Title: CEP128 – Centrosomal protein of 128 kDa, Homo sapiens [Q6ZU80]

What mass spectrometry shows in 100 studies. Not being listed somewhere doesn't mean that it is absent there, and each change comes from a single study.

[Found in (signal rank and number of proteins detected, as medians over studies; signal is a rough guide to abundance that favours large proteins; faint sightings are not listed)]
* hCMEC/D3 cells [no. 65 of 3200 (1 study)]
* NCI-H929 cells [no. 1800 of 8500 (1 study)]
* KBM-7 cells [no. 2100 of 7500 (1 study)]
* bronchial epithelial cells [no. 1500 of 3700 (1 study)]
* pelvis bone marrow [no. 2000 of 5500 (1 study)]
* JJN-3 cells [no. 2600 of 8400 (1 study)]
* THP-1 macrophages (Homo sapiens with Vaccinia virus) [no. 2500 of 7200 (1 study)]
* D283 Med cells [no. 3000 of 9600 (1 study)]
* nasal epithelium ALI culture (Homo sapiens with Severe acute respiratory syndrome coronavirus 2) [no. 2100 of 4300 (1 study)]
* nasal epithelium ALI culture [no. 2100 of 4300 (1 study)]
* bone marrow plasma cells [no. 2300 of 4900 (2 studies, 1900 to 2600)]
* iPSC-derived microglia [no. 2700 of 6700 (2 studies, 1100 to 4300)]
* vertebra bone marrow [no. 2500 of 5400 (1 study)]
* T-ALL cells [no. 2900 of 7500 (1 study)]
* OCI-Ly1 cells [no. 3100 of 7900 (1 study)]
* AsPC-1 cells [no. 2900 of 6700 (1 study)]
* renal proximal tubular epithelial cells [no. 3300 of 7500 (1 study)]
* NALM-6 cells [no. 3400 of 8100 (1 study)]
* urothelial cells (Homo sapiens with BK polyomavirus) [no. 3400 of 7500 (1 study)]
* mesenchymal stem cells [no. 3100 of 6300 (1 study)]
* urothelial cells [no. 3400 of 7500 (1 study)]
* SW620 cells [no. 3500 of 7900 (1 study)]
* renal proximal tubular epithelial cells (Homo sapiens with BK polyomavirus) [no. 3400 of 7500 (1 study)]
* SW480 cells [no. 3600 of 7900 (1 study)]
* Jurkat cells [no. 3400 of 7000 (2 studies, 3200 to 3700)]
* bone marrow mesenchymal stem cells [no. 3500 of 7100 (1 study)]
* proximal tubular epithelial cells [no. 3400 of 6400 (1 study)]
* Ramos cells [no. 3700 of 6800 (1 study)]
* U937 cells [no. 3800 of 7300 (1 study)]
* A549 cells (Homo sapiens with Influenza A virus) [no. 4200 of 8600 (1 study)]
* LM2 cells [no. 3900 of 7400 (1 study)]
* CD4+ T cells [no. 4000 of 7700 (1 study)]
* cultured adipocytes [no. 3600 of 6000 (1 study)]
* AMO-1 cells [no. 3400 of 5300 (1 study)]
* giant cell tumor of bone cells [no. 4000 of 7000 (1 study)]
* MM.1S cells [no. 4200 of 7600 (2 studies, 3600 to 4800)]
* soleus muscle [no. 3600 of 5800 (1 study)]
* THP-1 cells [no. 4000 of 7100 (1 study)]
* cancer cell lines [no. 4200 of 7300 (1 study)]
* MAST109 cells [no. 4600 of 8700 (1 study)]
* MDA-MB-231 cells [no. 3900 of 6200 (1 study)]
* lentoid bodies [no. 4700 of 8700 (1 study)]
* KYSE-270 cells [no. 4600 of 8300 (1 study)]
* AML cells [no. 3900 of 6000 (1 study)]
* SH-SY5Y cells [no. 4800 of 9000 (6 studies, 2700 to 6500)]
* osteosarcoma cells [no. 4300 of 7100 (1 study)]
* Mast97 cells [no. 4800 of 8700 (1 study)]
* N/TERT-1 keratinocytes [no. 4300 of 6900 (1 study)]
* SU.86.86 cells [no. 4600 of 7900 (1 study)]
* osteoblasts [no. 4400 of 7100 (1 study)]
* CD34+ hematopoietic stem/progenitor cells [no. 4400 of 7000 (1 study)]
* U2OS cells [no. 4700 of 8000 (1 study)]
* iPSC-derived neural cells [no. 4800 of 8300 (1 study)]
* MV4-11 cells [no. 4400 of 6600 (2 studies, 2600 to 6100)]
* foreskin fibroblasts [no. 5100 of 8800 (1 study)]
* HFFF-TERT fibroblasts (Homo sapiens with Human betaherpesvirus 5) [no. 4800 of 7800 (1 study)]
* HT-29 cells [no. 4800 of 7500 (1 study)]
* embryonic stem cells [no. 5100 of 8400 (2 studies, 3800 to 6300)]
* articular chondrocytes [no. 4900 of 7200 (1 study)]
* HCT116 cells [no. 5000 of 7400 (1 study)]
* KCNR cells [no. 5500 of 8700 (1 study)]
* K562 cells [no. 5300 of 8200 (2 studies, 4900 to 5700)]
* HEK293 cells [no. 5300 of 8200 (1 study)]
* leukemic stem/progenitor cells [no. 5200 of 7800 (1 study)]
* MOLM-13 cells [no. 5200 of 7600 (2 studies, 4100 to 6300)]
* LP-1 cells [no. 5400 of 8100 (1 study)]
* induced pluripotent stem cells [no. 5400 of 8000 (1 study)]
* Flp-In T-REx 293 cells [no. 5500 of 8300 (1 study)]
* 1321N1 cells [no. 6500 of 11000 (1 study)]
* IMR-90 cells [no. 6200 of 8800 (1 study)]

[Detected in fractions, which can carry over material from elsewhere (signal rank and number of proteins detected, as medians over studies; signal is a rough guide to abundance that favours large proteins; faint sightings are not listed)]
* KE-37 cells, centrosomes [no. 11 of 3000 (1 study)]
* U2OS cells, SDS-insoluble fraction [no. 160 of 1000 (1 study)]
* fibroblasts, organelles (Homo sapiens with Murine respirovirus) [no. 1900 of 6700 (1 study)]

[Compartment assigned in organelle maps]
* mitochondrial membrane (UniProt gives cytoplasm and cytoskeleton) [HCC827 cells, MCF7 cells, NCI-H322 cells, U251 cells]
* mitochondrion (UniProt gives cytoplasm and cytoskeleton) [NCI-H1975 cells, NCI-H2009 cells, NCI-H727 cells, Flp-In 293 cells]

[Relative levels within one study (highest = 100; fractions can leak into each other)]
* MDA-MB-157 cells 100, SUM149PT cells 76, HCC1143 cells 71, BT-20 cells 69, down to HCC1419 cells 49
* MDA-MB-453 cells 100, HCC1937 cells 97, MDA-MB-231 cells 65, HCC1599 cells 63, down to HCC2157 cells 39
* PF-382 cells 100, MOLT-17 cells 82, DND-41 cells 79, COG-LL-332h cells 79, down to COG-LL-356h cells 33
* AsPC-1 cells 100, SW1990 cells 22, MIA PaCa-2 cells 4
* fractions of HEK293T cells: REEP5-positive ER membrane vesicles 100, microsomes 63, whole 57

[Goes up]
* EBV infection (14 days) vs uninfected [primary B cells isolated from human peripheral blood and cultured]: 1.3x (n=3)
* chronic heat stress 39 °C for 4 days vs 37 °C, Hsp90β knockout [human HEK293T cells]: 1.6x (n=3)
* day 1 vs day 0 of neuronal differentiation [H9 human embryonic stem cells differentiating into induced neurons by NGN2 induction]: 1.4x (n=2)
* day 2 vs day 0 of neuronal differentiation [H9 human embryonic stem cells differentiating into induced neurons by NGN2 induction]: 1.6x (n=2)
* day 7 of neuronal differentiation vs undifferentiated iPSCs [human KOLF2.1J iPSCs differentiated into neurons in culture]: 3.4x (n=5)
* day 10 of neuronal differentiation vs undifferentiated iPSCs [human KOLF2.1J iPSCs differentiated into neurons in culture]: 1.9x (n=5)
* doxycycline-induced CTTN knockdown vs uninduced [Mel-167 circulating melanoma tumor cell line with doxycycline-inducible CTTN shRNA]: 2.3x (n=3)
* 4 days vs 0 min of differentiation [human pluripotent stem cells differentiating into cerebral organoids]: 1.5x (n=4)
* 8 days vs 0 min of differentiation [human pluripotent stem cells differentiating into cerebral organoids]: 2x (n=4)

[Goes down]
* 6 Gy irradiation (48 h) vs untreated, in PBRM1 knockout cells [human 1BR3-hTERT immortalized fibroblasts]: 1.6x (n=2)
* EBV infection (2 days) vs uninfected [primary B cells isolated from human peripheral blood and cultured]: 1.4x (n=3)
* GTPBP8 knockout vs wild type [mitochondria isolated from human HEK293 cells]: 9.1x (n=3)
* FOXRED1 knockout vs wild type [human HEK293T cells]: 1.7x (n=3)
* MG132 vs DMSO in cysteine-free medium [human HEK293T cells]: 1.8x (n=4)
* MVA infection with cytosine arabinoside (18 h) vs mock-infected [human HFFF-TERT telomerase-immortalised foreskin fibroblasts]: 1.6x (n=2)
* PHD2 and GSTP1 double knockout vs control [human HT29 colorectal cancer cells]: quantified only in Control (n=3)
* replicative senescent vs proliferative [NP-40-insoluble fraction of human IMR90 lung fibroblasts]: 17x (n=4)
* replicative senescent vs proliferative, both ATP-supplemented [NP-40-insoluble fraction of human IMR90 lung fibroblasts]: 2.8x (n=4)
* replicative senescent vs proliferative cells [human IMR90 lung fibroblasts]: 1.8x (n=4)
* day 21 of neuronal differentiation vs undifferentiated iPSCs [human KOLF2.1J iPSCs differentiated into neurons in culture]: 1400x (n=5)
* chronic BRAF-inhibitor resistant vs parental, both DMSO-treated [human K029A melanoma cells]: 1.4x (n=3)
* wild-type FLI1 overexpression vs empty vector [human MEG-01 megakaryoblastic cells]: 1.8x (n=4)
* doxycycline-induced CDS2 knockout vs DMSO vehicle [human OMM2.5 uveal melanoma cells expressing Cas9 with a doxycycline-inducible CDS2 sgRNA]: 1.5x (n=3)
* 5 uM brequinar (7 days) vs DMSO [human PaTu-8902 pancreatic cancer cells]: 1.6x (n=3)
* day 18 vs day 0 of neuronal induction, 2D culture [human ReNcell neural stem cells differentiated into neurons]: 1.5x (n=2)
* CTCF degradation by IAA (48 h) vs untreated [human SEM B-cell acute lymphoblastic leukemia cells carrying an auxin-inducible degron on CTCF]: 1.4x (n=3)
* retinoic acid in 3% FBS for 6 days vs undifferentiated [human SH-SY5Y neuroblastoma cells]: 4.7x (n=3)
* differentiation for 10 days vs undifferentiated, wild type [human SH-SY5Y neuroblastoma cells]: 2.3x (n=3)
* 1 nM R1881 for 28 h vs DMSO [human VCaP prostate cancer cells after 2 days in hormone-deprived medium]: 4.2x (n=3)
* aging vs control [human WI-38 fibroblast cells]: 2.5x

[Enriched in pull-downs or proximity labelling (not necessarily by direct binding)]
* APEX2-ULK1 vs APEX2 alone, both with non-targeting siRNA [APEX2 proximity-labelling streptavidin pull-downs from human HEK293 Flp-In T-REx cells]: 3.7x (n=3)
* APEX2-ULK1 vs APEX2 alone, both with FIP200 siRNA [APEX2 proximity-labelling streptavidin pull-downs from human HEK293 Flp-In T-REx cells]: 2.5x (n=3)
* EVI1 IP vs IgG IP, in 4x PLASS control cells [anti-EVI1 immunoprecipitates from nuclear lysates of human MUTZ3 cells vs IgG control immunoprecipitates from nuclear lysates of human MUTZ3 cells]: quantified only in EVI1 IP PLASS (n=3)
* HA-AURORA A pull-down vs empty vector control [anti-HA immunoprecipitates from thymidine-synchronized S-phase human MV4-11 cells]: quantified only in AURKA bait (n=2)
* HA-AURORA A pull-down vs empty vector control, both with RNase treatment [anti-HA immunoprecipitates from thymidine-synchronized S-phase human MV4-11 cells]: quantified only in AURKA bait +RNase (n=2)

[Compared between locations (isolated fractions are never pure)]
* cultured fibroblasts vs cultured keratinocytes [Homo sapiens]: 8.8x higher (n=5)
* FOXJ1-positive vs FOXJ1-negative epithelium [laser-microdissected epithelial cells from human fallopian tube lesions and high-grade serous carcinoma]: 2.8x higher (n=25)

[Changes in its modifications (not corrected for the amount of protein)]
* S1008 phosphorylation (Q6ZU80): MRTX1257 (24 h) vs DMSO [human NCI-H358 lung cancer cells]: 1.5x lower (n=4)
* S1008 phosphorylation (Q6ZU80): DYRK1B-SFB overexpression (doxycycline, 36 h) vs DYRK1B control line [human RPE1 epithelial cells]: 1.5x lower (n=2)
* S1008 phosphorylation (Q6ZU80): DYRK1A(WT)-SFB overexpression vs parental [human RPE-1 retinal pigment epithelial cells]: 2.1x lower (n=4)
* S1008 phosphorylation (Q6ZU80): kinase-dead DYRK1A(K188R)-SFB vs wild-type DYRK1A-SFB overexpression [human RPE-1 retinal pigment epithelial cells]: 1.8x higher (n=4)
* S1008 phosphorylation (Q6ZU80): 4 days vs 0 min of differentiation [human pluripotent stem cells differentiating into cerebral organoids]: 2.5x higher (n=4)
* S1008 phosphorylation (Q6ZU80): 8 days vs 0 min of differentiation [human pluripotent stem cells differentiating into cerebral organoids]: 3.5x higher (n=4)
* S167 phosphorylation (Q6ZU80): 10% serum (10 min) vs untreated [human cardiac myocytes (HCM) in culture]: 2.9x higher (n=4)
* S950 phosphorylation (Q6ZU80): okadaic acid vs untreated [human retinal pigment epithelial cells]: 2.1x higher (n=3)
* S971 phosphorylation (Q6ZU80): 10% serum (10 min) vs untreated [human cardiac myocytes (HCM) in culture]: 7.7x lower (n=4)